Title: Proteome of in vitro cultured Plasmodium falciparum ookinetes (1 to 280 of 1401)

Ookinetes are the motile, zygote-derived stage of the malaria parasite that normally forms in the mosquito midgut and crosses its wall. Here Plasmodium falciparum gametocytes were induced to mate and develop into ookinetes in culture, and the whole parasite material was profiled by shotgun mass spectrometry. Abundance is estimated from spectral counts scaled by protein length.

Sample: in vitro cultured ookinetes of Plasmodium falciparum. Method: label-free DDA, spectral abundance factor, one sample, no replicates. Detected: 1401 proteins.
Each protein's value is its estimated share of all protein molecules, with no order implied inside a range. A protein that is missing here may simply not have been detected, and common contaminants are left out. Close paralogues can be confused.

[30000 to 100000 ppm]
gene	description
G27/25	gamete antigen 27/25
GAPDH	glyceraldehyde-3-phosphate dehydrogenase

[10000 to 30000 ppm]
gene_name	description
14-3-3I	14-3-3 protein I
ACT1	Actin-1
ENO	Enolase
FBPA	fructose-bisphosphate aldolase
H4	histone H4
HSP70	Heat shock 70 kDa protein
HSP90	heat shock protein 90
LDH	L-lactate dehydrogenase
OAT	Ornithine aminotransferase
PF10_0084	Tubulin beta chain
PyrK	pyruvate kinase

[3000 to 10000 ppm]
gene	description
AAC1	ADP,ATP carrier protein 1
ALBA1	DNA/RNA-binding protein ALBA1
ALBA3	Endonuclease ALBA3
ALBA4	DNA/RNA-binding protein ALBA4
ARF1	ADP-ribosylation factor 1
BIP	Endoplasmic reticulum chaperone BIP
CAF1C	chromatin assembly factor 1 subunit C, putative
CITH	trailer hitch homolog, putative
CYP19A	peptidyl-prolyl cis-trans isomerase
DJ1	protein DJ-1
DOZI	ATP-dependent RNA helicase DDX6
DPA	deoxyribose-phosphate aldolase, putative
eEF2	elongation factor 2
eIF4A	eukaryotic initiation factor 4A
GAP50	Glideosome-associated protein 50
GRP94	endoplasmin, putative
H2A	Histone H2A
H2B	histone H2B
H2B.Z	histone H2B variant
HAD2	haloacid dehalogenase-like hydrolase, putative
HGPRT	hypoxanthine-guanine phosphoribosyltransferase
HSP110c	heat shock protein 110
ISP1	inner membrane complex sub-compartment protein 1
NAPL	nucleosome assembly protein
NAPS	nucleosome assembly protein
NDK	nucleoside diphosphate kinase
P23	HSP90 co-chaperone p23
P25	ookinete surface protein P25
PCNA1	Proliferating cell nuclear antigen 1
PDI8	protein disulfide-isomerase
pdx1	Pyridoxal 5'-phosphate synthase subunit Pdx1
PF14_0257	Acidic leucine-rich nuclear phosphoprotein 32-related protein
PF45/48	Gametocyte surface protein P45/48
PFE0165w	Cofilin/actin-depolymerizing factor homolog 1
Pfs16	Parasitophorous vacuole membrane protein S16
PFS230	Gametocyte surface protein P230
PGK	Phosphoglycerate kinase
PGM1	phosphoglycerate mutase, putative
PIP2	PhIL1 interacting protein PIP2
PIP3	PhIL1 interacting protein PIP3
PSOP12	secreted ookinete protein, putative
RAB1b	ras-related protein Rab-1B
RACK1	receptor for activated c kinase
RAN	GTP-binding nuclear protein Ran
RPS18	40S ribosomal protein S18, putative
RPS4	40S ribosomal protein S4, putative
SHMT	Serine hydroxymethyltransferase
TIM	triosephosphate isomerase
Trx-Px1	thioredoxin peroxidase 1
TRX1	Thioredoxin 1
vapA	V-type proton ATPase catalytic subunit A
VAPB	V-type proton ATPase subunit B

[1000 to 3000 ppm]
symbol	protein_name
6PGD	6-phosphogluconate dehydrogenase, decarboxylating
ABCG2	ABC transporter G family member 2
ACS10	acyl-CoA synthetase
ACT2	Actin-2
ADA	Adenosine deaminase
APP	Aminopeptidase P
AQP	Aquaglyceroporin
BCKDH-E2	lipoamide acyltransferase component of branched-chain alpha-keto acid dehydrogenase complex
BCKDHA	2-oxoisovalerate dehydrogenase subunit alpha, mitochondrial, putative
CACYBP	calcyclin binding protein, putative
CCp1	LCCL domain-containing protein
CCp2	LCCL domain-containing protein
CCp3	LCCL domain-containing protein
CCp5	LCCL domain-containing protein
CCT2	T-complex protein 1 subunit beta
CCT3	T-complex protein 1 subunit gamma
CCT4	T-complex protein 1 subunit delta
CCT5	T-complex protein 1 subunit epsilon
CCT6	T-complex protein 1 subunit zeta
CCT8	T-complex protein 1 subunit theta
CDPK4	Calcium-dependent protein kinase 4
CK1	Casein kinase I
CK2alpha	casein kinase 2, alpha subunit
CPPED1	serine/threonine protein phosphatase CPPED1, putative
CYP19B	peptidyl-prolyl cis-trans isomerase
DDX17	ATP-dependent RNA helicase DDX17
dUTPase	deoxyuridine 5'-triphosphate nucleotidohydrolase
EF-1beta	elongation factor 1-beta
EF-1gamma	elongation factor 1-gamma, putative
eIF2gamma	eukaryotic translation initiation factor 2 subunit gamma, putative
EIF3I	eukaryotic translation initiation factor 3 subunit I, putative
eIF4E	eukaryotic translation initiation factor 4E
ERC	Endoplasmic reticulum-resident calcium binding protein
FACT-S	FACT complex subunit SSRP1, putative
FKBP35	Peptidyl-prolyl cis-trans isomerase FKBP35
FLN	Falcilysin
G377	osmiophilic body protein G377
GAP40	glideosome-associated protein 40
GAP45	Glideosome-associated protein 45
GAPM1	glideosome associated protein with multiple membrane spans 1
GAPM2	glideosome associated protein with multiple membrane spans 2
GBP2	G-strand-binding protein 2
GDH1	NADP-specific glutamate dehydrogenase
GEST	gamete egress and sporozoite traversal protein, putative
GGI.R1	Glucose-6-phosphate isomerase
GLP2	glutaredoxin-like protein
GluRS	glutamate--tRNA ligase
GRP170	endoplasmic reticulum chaperone GRP170
H2A.Z	histone H2A.Z
H3	histone H3
H3.3	histone H3 variant
HAD5	phosphomannomutase
HIP	Hsc70-interacting protein
HK	hexokinase
HOP	Hsp70/Hsp90 organizing protein
HSP40	HSP40, subfamily A
HSP60	heat shock protein 60
HSP70-3	heat shock protein 70
HSP70x	Heat shock 70 kDa protein PPF203
INO1	Inositol-3-phosphate synthase 1
KARalpha	karyopherin alpha
KASbeta	karyopherin beta
KRS1	lysine--tRNA ligase
LAP	Leucine aminopeptidase
LAP5	LCCL domain-containing protein
LCN	lipocalin
LPD1	dihydrolipoyl dehydrogenase, mitochondrial
M18AAP	Aspartyl aminopeptidase
M1AAP	Aminopeptidase N
MAL3P3.6	T-complex protein 1 subunit eta
MDH	malate dehydrogenase
MDV1	male development gene 1
MED11	mediator of RNA polymerase II transcription subunit 11, putative
MIF	macrophage migration inhibitory factor
MRScyt	methionine--tRNA ligase
N/A	RNA-binding protein, putative
OLA1	Obg-like ATPase 1, putative
PABP1	polyadenylate-binding protein 1, putative
PABP2	polyadenylate-binding protein 2, putative
PCNA2	Proliferating cell nuclear antigen 2
PCS5	prefoldin subunit 5, putative
PDI-Trans	protein disulfide-isomerase PDI-Trans
PF13_0326	Cofilin/actin-depolymerizing factor homolog 2
PF3D7_0626700	ATPase
PFK9	ATP-dependent 6-phosphofructokinase
Pfn	Profilin
PfP0	60S ribosomal protein P0
PKAr	cAMP-dependent protein kinase regulatory subunit
PMIV	Plasmepsin IV
PMT	Phosphoethanolamine N-methyltransferase
PNP	Purine nucleoside phosphorylase
PP1	serine/threonine protein phosphatase PP1
PPase	inorganic pyrophosphatase, putative, inorganic pyrophosphatase
PSOP1	secreted ookinete protein, putative
PV1	parasitophorous vacuolar protein 1
QCR1	mitochondrial-processing peptidase subunit beta, putative
QCR2	mitochondrial-processing peptidase subunit alpha, putative
RAB11a	ras-related protein Rab-11A
RAB1a	ras-related protein Rab-1A
RAB2	ras-related protein Rab-2
RAB6	ras-related protein Rab-6
RAB7	ras-related protein RAB7
rabGDI	rab specific GDP dissociation inhibitor
RANBP1	ran-specific GTPase-activating protein 1, putative
RAP1	rhoptry-associated protein 1
RFC2	replication factor C subunit 2, putative
RFC3	replication factor C subunit 3, putative
RFC4	replication factor C subunit 4, putative
RFC5	replication factor C subunit 5, putative
RNR	ribonucleoside-diphosphate reductase small chain, putative
RPA1	replication protein A1, small fragment
RPL2	60S ribosomal protein L2
RPL21	60S ribosomal protein L21
RPL27	60S ribosomal protein L27
RPL3	60S ribosomal protein L3
RPL38	60S ribosomal protein L38
RPL4	60S ribosomal protein L4
RPL5	60S ribosomal protein L5, putative
RPL6	60S ribosomal protein L6, putative
RPS10	40S ribosomal protein S10, putative
RPS11	40S ribosomal protein S11
RPS15	40S ribosomal protein S15
RPS16	40S ribosomal protein S16, putative
RPS19	40S ribosomal protein S19
RPS2	Small ribosomal subunit protein uS2
RPS24	40S ribosomal protein S24
RPS25	40S ribosomal protein S25
RPS3A	Small ribosomal subunit protein eS1
RPS9	40S ribosomal protein S9, putative
RPT1	26S protease regulatory subunit 7, putative
RPT2	26S protease regulatory subunit 4, putative
RPT3	26S protease regulatory subunit 6B, putative
RPT4	26S protease regulatory subunit 10B, putative
RPT5	26S protease regulatory subunit 6A, putative
RPT6	26S protease regulatory subunit 8, putative
SAMS	S-adenosylmethionine synthetase
SAR1	small GTP-binding protein sar1
SCS-beta	succinate--CoA ligase
SIS1	protein SIS1
SNRPD2	small nuclear ribonucleoprotein Sm D2, putative
SNU13	13 kDa ribonucleoprotein-associated protein, putative
SPDS	spermidine synthase
SR1	serine/arginine-rich splicing factor 1
TCP1	T-complex protein 1 subunit alpha
TK	transketolase
tRIP	tRNA import protein tRIP
Trx-mero	thioredoxin-like mero protein
UAP56	ATP-dependent RNA helicase UAP56
VAC	voltage-dependent anion-selective channel protein

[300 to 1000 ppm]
gene	description
ALBA2	DNA/RNA-binding protein ALBA2
ATG18	autophagy-related protein 18
BCKDHB	2-oxoisovalerate dehydrogenase subunit beta, mitochondrial, putative
BTF3	transcription factor BTF3, putative
CELF1	CUGBP Elav-like family member 1
CELF2	CUGBP Elav-like family member 2, putative
CEN1	centrin-1
CK2beta1	casein kinase II beta chain
cyto-IRS	isoleucine--tRNA ligase, putative
DBP1	ATP-dependent RNA helicase DBP1, putative
DHFR-TS	bifunctional dihydrofolate reductase-thymidylate synthase
DLC8	dynein light chain 1, putative
ECT	ethanolamine-phosphate cytidylyltransferase
eIF2beta	eukaryotic translation initiation factor 2 subunit beta
EIF3B	eukaryotic translation initiation factor 3 subunit B, putative
ERH	enhancer of rudimentary homolog, putative
ETRAMP10.3	early transcribed membrane protein 10.3
EXP2	exported protein 2
FACT-L	FACT complex subunit SPT16, putative
GEXP02	gametocyte exported protein 2
GMPS	GMP synthase [glutamine-hydrolyzing]
HAD1	haloacid dehalogenase-like hydrolase
IDH	isocitrate dehydrogenase
IRP	aconitate hydratase
LRR1	leucine-rich repeat protein 1
MAPK2	mitogen-activated protein kinase 2
MCM2	DNA replication licensing factor MCM2
MCM4	DNA replication licensing factor MCM4
MCM7	DNA replication licensing factor MCM7
MFR5	major facilitator superfamily-related transporter, putative
NTF2	nuclear transport factor 2, putative
PA28	proteasome activator 28
PDI-11	protein disulfide-isomerase, putative
PF14_0366	DNA primase small subunit
PF3D7_0523000	Multidrug resistance protein 1
PFE1050w	Adenosylhomocysteinase
PfJ4	heat shock protein DNAJ homologue Pfj4
PFK11	ATP-dependent 6-phosphofructokinase
PIC	mitochondrial phosphate carrier protein
PMIII	Plasmepsin III
PP5	serine/threonine protein phosphatase 5
proRS	Proline--tRNA ligase
QCR7	cytochrome b-c1 complex subunit 7, putative
RAB11b	ras-related protein Rab-11B
RAB18	ras-related protein Rab-18
RFC1	replication factor C subunit 1
RhopH2	High molecular weight rhoptry protein 2
RPL28	60S ribosomal protein L28
RPL35	60S ribosomal protein L35, putative
RPN1	26S proteasome regulatory subunit RPN1, putative
RPN8	26S proteasome regulatory subunit RPN8, putative
RPS26	40S ribosomal protein S26
RUVB1	RuvB-like helicase 1
RUVB3	RuvB-like helicase 3
SCS-alpha	succinate--CoA ligase
SMB1	small nuclear ribonucleoprotein-associated protein B, putative
SNRPD1	small nuclear ribonucleoprotein Sm D1, putative
SNRPF	small nuclear ribonucleoprotein F, putative
SPM3	subpellicular microtubule protein 3
TCTP	Translationally-controlled tumor protein homolog
TMK	Thymidylate kinase
Trx-Px2	thioredoxin peroxidase 2
TyrRS	tyrosine--tRNA ligase
UBA1	ubiquitin-activating enzyme E1
VAMP8	SNARE protein, putative
YOP1L	YOP1-like protein, putative

Glycolytic enzymes such as GAPDH, enolase, lactate dehydrogenase and aldolase rank near the top, in keeping with the parasite's reliance on glycolysis. Gametocyte and gamete proteins (G27/25, Pfs16, P45/48, P230) appear alongside the ookinete surface protein P25 and translational repressors such as DOZI and ALBA proteins. This likely reflects the partial conversion typical of in vitro P. falciparum ookinete cultures, so the material is probably a mix of gametocytes, gametes, zygotes and ookinetes rather than pure ookinetes.